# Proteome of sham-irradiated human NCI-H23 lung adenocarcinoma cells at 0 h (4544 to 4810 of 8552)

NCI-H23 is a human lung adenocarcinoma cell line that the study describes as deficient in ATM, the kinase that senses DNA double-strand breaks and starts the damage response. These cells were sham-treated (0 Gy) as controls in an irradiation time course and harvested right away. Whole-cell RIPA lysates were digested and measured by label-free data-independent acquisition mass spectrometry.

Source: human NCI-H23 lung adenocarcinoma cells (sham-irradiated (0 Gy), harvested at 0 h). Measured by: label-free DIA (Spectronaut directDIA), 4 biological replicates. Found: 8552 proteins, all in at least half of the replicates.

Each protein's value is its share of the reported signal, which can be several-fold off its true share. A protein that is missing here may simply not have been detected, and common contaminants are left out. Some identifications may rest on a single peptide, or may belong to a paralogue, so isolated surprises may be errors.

MBNL2 (Muscleblind-like protein 2); 14 ppm
SLC35A3 (UDP-N-acetylglucosamine transporter); 14 ppm
PBX2 (Pre-B-cell leukemia transcription factor 2); 14 ppm
PSME3IP1 (PSME3-interacting protein); 14 ppm
BCL10 (B-cell lymphoma/leukemia 10); 14 ppm
AAR2 (Protein AAR2 homolog); 14 ppm
CRIP2 (Cysteine-rich protein 2); 14 ppm
TMUB2 (Transmembrane and ubiquitin-like domain-containing protein 2); 14 ppm
CCDC25 (Coiled-coil domain-containing protein 25); 14 ppm
GALK1 (Galactokinase); 14 ppm
RAB4B (Ras-related protein Rab-4B); 14 ppm
EXOG (Nuclease EXOG, mitochondrial); 14 ppm
NFKBIB (NF-kappa-B inhibitor beta); 14 ppm
NEDD4 (E3 ubiquitin-protein ligase NEDD4); 14 ppm
CEP135 (Centrosomal protein of 135 kDa); 14 ppm
BAZ1B (Tyrosine-protein kinase BAZ1B); 14 ppm
PIAS4 (E3 SUMO-protein ligase PIAS4); 14 ppm
HEATR5B (HEAT repeat-containing protein 5B); 14 ppm
ANKRD17 (Ankyrin repeat domain-containing protein 17); 14 ppm
LIG4 (DNA ligase 4); 14 ppm
TAB1 (TGF-beta-activated kinase 1 and MAP3K7-binding protein 1); 14 ppm
SRD5A3 (Polyprenal reductase); 14 ppm
OXNAD1 (Oxidoreductase NAD-binding domain-containing protein 1); 14 ppm
ITPA (Inosine triphosphate pyrophosphatase); 14 ppm
GEMIN7 (Gem-associated protein 7); 14 ppm
SLC11A2 (Natural resistance-associated macrophage protein 2); 14 ppm
TBCC (Tubulin-specific chaperone C); 14 ppm
SPAG7 (Sperm-associated antigen 7); 14 ppm
TSSK4 (Testis-specific serine/threonine-protein kinase 4); 14 ppm
SPNS1 (Protein spinster homolog 1); 14 ppm
TNFRSF1A (Tumor necrosis factor receptor superfamily member 1A); 14 ppm
CHM (Rab proteins geranylgeranyltransferase component A 1); 14 ppm
UBE4B (Ubiquitin conjugation factor E4 B); 14 ppm
ZNF768 (Zinc finger protein 768); 14 ppm
ERCC6 (Chimeric ERCC6-PGBD3 protein); 14 ppm
NDUFA7 (NADH dehydrogenase [ubiquinone] 1 alpha subcomplex subunit 7); 14 ppm
ALG14 (UDP-N-acetylglucosamine transferase subunit ALG14); 14 ppm
SETDB1 (Histone-lysine N-methyltransferase SETDB1); 14 ppm
ATR (Serine/threonine-protein kinase ATR); 14 ppm
ACADS (Short-chain specific acyl-CoA dehydrogenase, mitochondrial); 14 ppm
NT5DC1 (5'-nucleotidase domain-containing protein 1); 14 ppm
WDR20 (WD repeat-containing protein 20); 14 ppm
ACTR5 (Actin-related protein 5); 14 ppm
RBM24 (RNA-binding protein 24); 14 ppm
SPINT2 (Kunitz-type protease inhibitor 2); 14 ppm
PI4KA (Phosphatidylinositol 4-kinase alpha); 14 ppm
PDSS2 (All trans-polyprenyl-diphosphate synthase PDSS2); 14 ppm
ZC3HC1 (Zinc finger C3HC-type protein 1); 14 ppm
SPATS2L (SPATS2-like protein); 14 ppm
RNASEH2C (Ribonuclease H2 subunit C); 14 ppm
BLOC1S2 (Biogenesis of lysosome-related organelles complex 1 subunit 2); 14 ppm
EHMT2 (Histone-lysine N-methyltransferase EHMT2); 14 ppm
PDSS1 (All trans-polyprenyl-diphosphate synthase PDSS1); 14 ppm
TRIM11 (E3 ubiquitin-protein ligase TRIM11); 14 ppm
PIGL (N-acetylglucosaminyl-phosphatidylinositol de-N-acetylase); 14 ppm
LPP (Lipoma-preferred partner); 14 ppm
RASAL2 (Ras GTPase-activating protein nGAP); 14 ppm
EXTL2 (Exostosin-like 2); 14 ppm
KBTBD11 (Kelch repeat and BTB domain-containing protein 11); 14 ppm
FILIP1L (Filamin A-interacting protein 1-like); 14 ppm
BCKDHB (2-oxoisovalerate dehydrogenase subunit beta, mitochondrial); 14 ppm
NEU2 (Sialidase-2); 14 ppm
DSN1 (Kinetochore-associated protein DSN1 homolog); 14 ppm
PPP4C (Serine/threonine-protein phosphatase 4 catalytic subunit); 14 ppm
ICMT (Protein-S-isoprenylcysteine O-methyltransferase); 14 ppm
ANK1 (Ankyrin-1); 14 ppm
HDAC3 (Histone deacetylase 3); 14 ppm
EMSY (BRCA2-interacting transcriptional repressor EMSY); 14 ppm
GDAP2 (Ganglioside-induced differentiation-associated protein 2); 14 ppm
MAP7 (Ensconsin); 14 ppm
PTPMT1 (Phosphatidylglycerophosphatase and protein-tyrosine phosphatase 1); 14 ppm
PGS1 (CDP-diacylglycerol--glycerol-3-phosphate 3-phosphatidyltransferase, mitochondrial); 14 ppm
SCML2 (Sex comb on midleg-like protein 2); 14 ppm
ZNHIT2 (Zinc finger HIT domain-containing protein 2); 14 ppm
LRP10 (Low-density lipoprotein receptor-related protein 10); 14 ppm
MAOA (Amine oxidase [flavin-containing] A); 14 ppm
CNOT7 (CCR4-NOT transcription complex subunit 7); 14 ppm
LPCAT4 (Lysophospholipid acyltransferase LPCAT4); 14 ppm
CORO1A (Coronin-1A); 14 ppm
TAOK3 (Serine/threonine-protein kinase TAO3); 14 ppm
SLC49A4 (Solute carrier family 49 member 4); 14 ppm
ENO3 (Beta-enolase); 14 ppm
TACSTD2 (Tumor-associated calcium signal transducer 2); 14 ppm, detected in 2 of 4
SEC24D (Protein transport protein Sec24D); 14 ppm
SLBP (Histone RNA hairpin-binding protein); 14 ppm
CCDC59 (Thyroid transcription factor 1-associated protein 26); 14 ppm
NUS1 (Dehydrodolichyl diphosphate synthase complex subunit NUS1); 14 ppm
A0A6Q8PF18 (RING-type E3 ubiquitin transferase); 14 ppm
AP1AR (AP-1 complex-associated regulatory protein); 14 ppm
ATP1A3 (Sodium/potassium-transporting ATPase subunit alpha-3); 14 ppm
LMBRD2 (G-protein coupled receptor-associated protein LMBRD2); 14 ppm
NCDN (Neurochondrin); 14 ppm
PPP4R2 (Serine/threonine-protein phosphatase 4 regulatory subunit 2); 14 ppm
COQ10A (Coenzyme Q-binding protein COQ10 homolog A, mitochondrial); 14 ppm
ST6GALNAC4 (Alpha-N-acetyl-neuraminyl-2,3-beta-galactosyl-1,3-N-acetyl-galactosaminide alpha-2,6-sialyltransferase); 14 ppm
MED20 (Mediator of RNA polymerase II transcription subunit 20); 14 ppm
MAN1B1 (Endoplasmic reticulum mannosyl-oligosaccharide 1,2-alpha-mannosidase); 14 ppm
NDE1 (Nuclear distribution protein nudE homolog 1); 13 ppm
RPP40 (Ribonuclease P protein subunit p40); 13 ppm
CCNT1 (Cyclin-T1); 13 ppm
RNASEK (Ribonuclease K); 13 ppm
ARL5B (ADP-ribosylation factor-like protein 5B); 13 ppm
KDM1B (Lysine-specific histone demethylase 2); 13 ppm
WIZ (WIZ zinc finger); 13 ppm
DUS2 (tRNA-dihydrouridine(20) synthase [NAD(P)+]-like); 13 ppm
PTPN2 (Tyrosine-protein phosphatase non-receptor type 2); 13 ppm
PRXL2A (Peroxiredoxin-like 2A); 13 ppm
MAP1B (Microtubule-associated protein 1B); 13 ppm
STAMBP (STAM-binding protein); 13 ppm
VPS26B (Vacuolar protein sorting-associated protein 26B); 13 ppm
GUF1 (Translation factor GUF1, mitochondrial); 13 ppm
DIPK2A (Divergent protein kinase domain 2A); 13 ppm
C1GALT1 (Glycoprotein-N-acetylgalactosamine 3-beta-galactosyltransferase 1); 13 ppm
MCCC1 (Methylcrotonoyl-CoA carboxylase subunit alpha, mitochondrial); 13 ppm
BCKDK (Branched-chain alpha-ketoacid dehydrogenase kinase); 13 ppm
ZNHIT6 (Box C/D snoRNA protein 1); 13 ppm
A0A2R8Y7U2 (COMM domain-containing protein); 13 ppm
DDT (D-dopachrome decarboxylase); 13 ppm
FAM241B (Protein FAM241B); 13 ppm
RIDA (2-iminobutanoate/2-iminopropanoate deaminase); 13 ppm
RPP25L (Ribonuclease P protein subunit p25-like protein); 13 ppm
BNIP2 (BCL2/adenovirus E1B 19 kDa protein-interacting protein 2); 13 ppm
CLK3 (Dual specificity protein kinase CLK3); 13 ppm
GTPBP1 (GTP-binding protein 1); 13 ppm
PPP1R2 (Protein phosphatase inhibitor 2); 13 ppm
DCAF1 (DDB1- and CUL4-associated factor 1); 13 ppm
NCAPH2 (Condensin-2 complex subunit H2); 13 ppm
PPP2R1B (Serine/threonine-protein phosphatase 2A 65 kDa regulatory subunit A beta isoform); 13 ppm
ZBTB10 (Zinc finger and BTB domain-containing protein 10); 13 ppm
VPS37B (Vacuolar protein sorting-associated protein 37B); 13 ppm
NELFA (Negative elongation factor A); 13 ppm
PLAU (Urokinase-type plasminogen activator); 13 ppm
MYO9B (Unconventional myosin-IXb); 13 ppm
ACAD10 (Acyl-CoA dehydrogenase family member 10); 13 ppm
RAD54B (DNA repair and recombination protein RAD54B); 13 ppm
LRRC8C (Volume-regulated anion channel subunit LRRC8C); 13 ppm
TLE5 (TLE family member 5); 13 ppm, detected in 3 of 4
NSUN6 (tRNA (cytosine(72)-C(5))-methyltransferase NSUN6); 13 ppm
SUPT4H1 (Transcription elongation factor SPT4); 13 ppm
NT5E (5'-nucleotidase); 13 ppm
HACD1 (Very-long-chain (3R)-3-hydroxyacyl-CoA dehydratase 1); 13 ppm
TSPYL1 (Testis-specific Y-encoded-like protein 1); 13 ppm
TPRKB (EKC/KEOPS complex subunit TPRKB); 13 ppm
CDCA7 (Cell division cycle-associated protein 7); 13 ppm
ASCC1 (Activating signal cointegrator 1 complex subunit 1); 13 ppm
PRMT3 (Protein arginine N-methyltransferase 3); 13 ppm
NR2C1 (Nuclear receptor subfamily 2 group C member 1); 13 ppm
GLMP (Glycosylated lysosomal membrane protein); 13 ppm
SLC1A4 (Neutral amino acid transporter A); 13 ppm
TMEM263 (Transmembrane protein 263); 13 ppm
CMTM4 (CKLF-like MARVEL transmembrane domain-containing protein 4); 13 ppm
GCSH (Glycine cleavage system H protein, mitochondrial); 13 ppm
PIGG (GPI ethanolamine phosphate transferase 2, catalytic subunit); 13 ppm
SPPL2B (Signal peptide peptidase-like 2B); 13 ppm
PSRC1 (Proline/serine-rich coiled-coil protein 1); 13 ppm
COG1 (Conserved oligomeric Golgi complex subunit 1); 13 ppm
COPS7B (COP9 signalosome complex subunit 7b); 13 ppm
M0R2G5 (Small integral membrane protein 7); 13 ppm
CFDP1 (Craniofacial development protein 1); 13 ppm
DEF6 (DEF6 guanine nucleotide exchange factor); 13 ppm
RPL26L1 (Ribosomal protein uL24-like); 13 ppm
BOLA1 (BolA-like protein 1); 13 ppm
MPG (DNA-3-methyladenine glycosylase); 13 ppm
BRMS1L (Breast cancer metastasis-suppressor 1-like protein); 13 ppm
HOOK3 (Protein Hook homolog 3); 13 ppm
PNMA2 (Paraneoplastic antigen Ma2); 13 ppm
FZD2 (Frizzled-2); 13 ppm
COQ2 (4-hydroxybenzoate polyprenyltransferase, mitochondrial); 13 ppm
DSTYK (Dual serine/threonine and tyrosine protein kinase); 13 ppm, detected in 3 of 4
GET4 (Golgi to ER traffic protein 4 homolog); 13 ppm
EXOC6B (Exocyst complex component 6B); 13 ppm
TACC1 (Transforming acidic coiled-coil-containing protein 1); 13 ppm
UQCC6 (Ubiquinol-cytochrome c reductase complex assembly factor 6); 13 ppm
UBE3C (Ubiquitin-protein ligase E3C); 13 ppm
EPN1 (Epsin-1); 13 ppm
VEZT (Vezatin); 13 ppm
SLC39A8 (Metal cation symporter ZIP8); 13 ppm
METTL1 (tRNA (guanine-N(7)-)-methyltransferase); 13 ppm
DDX59 (Probable ATP-dependent RNA helicase DDX59); 13 ppm
PIP4P1 (Type 1 phosphatidylinositol 4,5-bisphosphate 4-phosphatase); 13 ppm
WBP2 (WW domain-binding protein 2); 13 ppm
TXNDC15 (Thioredoxin domain-containing protein 15); 13 ppm
PHF3 (PHD finger protein 3); 13 ppm
MAN2B2 (Epididymis-specific alpha-mannosidase); 13 ppm
TMEM9 (Proton-transporting V-type ATPase complex assembly regulator TMEM9); 13 ppm
PEDS1 (Plasmanylethanolamine desaturase 1); 13 ppm
ANAPC1 (Anaphase-promoting complex subunit 1); 13 ppm
NRBP1 (Nuclear receptor-binding protein); 13 ppm
SLC38A7 (Sodium-coupled neutral amino acid transporter 7); 13 ppm
STAT6 (Signal transducer and activator of transcription 6); 13 ppm
RRP7A (Ribosomal RNA-processing protein 7 homolog A); 13 ppm
RO60 (RNA-binding protein RO60); 13 ppm
L3MBTL2 (Lethal(3)malignant brain tumor-like protein 2); 13 ppm
ARHGEF18 (Rho guanine nucleotide exchange factor 18); 13 ppm
PRPF18 (Pre-mRNA-splicing factor 18); 13 ppm
EBI3 (Interleukin-27 subunit beta); 13 ppm
ATRIP (ATR-interacting protein); 13 ppm
SUMF1 (Formylglycine-generating enzyme); 13 ppm
MAFF (Transcription factor MafF); 13 ppm
TANC1 (Protein TANC1); 13 ppm
GLCE (D-glucuronyl C5-epimerase); 13 ppm
MYL4 (Myosin light chain 4); 13 ppm, detected in 2 of 4
AAGAB (Alpha- and gamma-adaptin-binding protein p34); 13 ppm
ASAH1 (Acid ceramidase); 13 ppm
FAM114A1 (Protein NOXP20); 13 ppm
CRIM1 (Cysteine-rich motor neuron 1 protein); 13 ppm
WDR76 (WD repeat-containing protein 76); 13 ppm
ARFGEF2 (Brefeldin A-inhibited guanine nucleotide-exchange protein 2); 13 ppm
HIP1 (Huntingtin-interacting protein 1); 13 ppm
MIEN1 (Migration and invasion enhancer 1); 13 ppm
ATG5 (Autophagy protein 5); 13 ppm
TRAPPC2L (Trafficking protein particle complex subunit 2-like protein); 13 ppm
ARHGAP4 (Rho GTPase-activating protein 4); 13 ppm
PIMREG (Protein PIMREG); 13 ppm
CEBPD (CCAAT/enhancer-binding protein delta); 13 ppm
CKS1B (Cyclin-dependent kinases regulatory subunit 1); 13 ppm
GNAI2 (Guanine nucleotide-binding protein G(i) subunit alpha-2); 13 ppm
INPP5A (Inositol polyphosphate-5-phosphatase A); 13 ppm
ABR (Active breakpoint cluster region-related protein); 13 ppm
CISD3 (CDGSH iron-sulfur domain-containing protein 3, mitochondrial); 13 ppm
MARK3 (MAP/microtubule affinity-regulating kinase 3); 13 ppm
CLYBL (Citramalyl-CoA lyase, mitochondrial); 13 ppm
SPPL2A (Signal peptide peptidase-like 2A); 13 ppm
NPTX1 (Neuronal pentraxin-1); 13 ppm
NHERF2 (Na(+)/H(+) exchange regulatory cofactor NHE-RF2); 13 ppm
ARMCX2 (Armadillo repeat-containing X-linked protein 2); 13 ppm
B4GALT7 (Beta-1,4-galactosyltransferase 7); 13 ppm
BUB1 (Mitotic checkpoint serine/threonine-protein kinase BUB1); 13 ppm
C5orf22 (UPF0489 protein C5orf22); 13 ppm
GOPC (Golgi-associated PDZ and coiled-coil motif-containing protein); 13 ppm
MSRA (Mitochondrial peptide methionine sulfoxide reductase); 13 ppm
DNAAF10 (Dynein axonemal assembly factor 10); 13 ppm
JAGN1 (Protein jagunal homolog 1); 13 ppm
TAF7 (Transcription initiation factor TFIID subunit 7); 13 ppm
GNA12 (Guanine nucleotide-binding protein subunit alpha-12); 13 ppm
MTG2 (Mitochondrial ribosome-associated GTPase 2); 13 ppm
AKT1 (RAC-alpha serine/threonine-protein kinase); 13 ppm
FAM83B (Protein FAM83B); 13 ppm, detected in 3 of 4
RNF185 (E3 ubiquitin-protein ligase RNF185); 13 ppm
MTIF3 (Translation initiation factor IF-3, mitochondrial); 13 ppm
GIT2 (ARF GTPase-activating protein GIT2); 13 ppm
POGLUT2 (Protein O-glucosyltransferase 2); 13 ppm
PPHLN1 (Periphilin-1); 13 ppm
OSTF1 (Osteoclast-stimulating factor 1); 13 ppm
RNF169 (E3 ubiquitin-protein ligase RNF169); 13 ppm
MSI2 (RNA-binding protein Musashi homolog 2); 13 ppm
PPP4R3B (Serine/threonine-protein phosphatase 4 regulatory subunit 3B); 13 ppm
ALG9 (Alpha-1,2-mannosyltransferase ALG9); 13 ppm
NCAPD3 (Condensin-2 complex subunit D3); 13 ppm
TMBIM6 (Bax inhibitor 1); 13 ppm
SCAP (Sterol regulatory element-binding protein cleavage-activating protein); 13 ppm
SEPTIN6 (Septin-6); 13 ppm
CDK17 (Cyclin-dependent kinase 17); 13 ppm
HAUS4 (HAUS augmin-like complex subunit 4); 13 ppm
TRIM24 (Transcription intermediary factor 1-alpha); 13 ppm
LIN54 (Protein lin-54 homolog); 13 ppm
KCMF1 (E3 ubiquitin-protein ligase KCMF1); 13 ppm
PLCB4 (1-phosphatidylinositol 4,5-bisphosphate phosphodiesterase beta-4); 13 ppm
SLFN5 (Schlafen family member 5); 13 ppm
XPO4 (Exportin-4); 12 ppm
PYGO2 (Pygopus homolog 2); 12 ppm
ELL (RNA polymerase II elongation factor ELL); 12 ppm
COL2A1 (Collagen alpha-1(II) chain); 12 ppm
SERINC3 (Serine incorporator 3); 12 ppm
RASSF8 (Ras association domain-containing protein 8); 12 ppm
MT-CO1 (Cytochrome c oxidase subunit 1); 12 ppm
GUK1 (Guanylate kinase); 12 ppm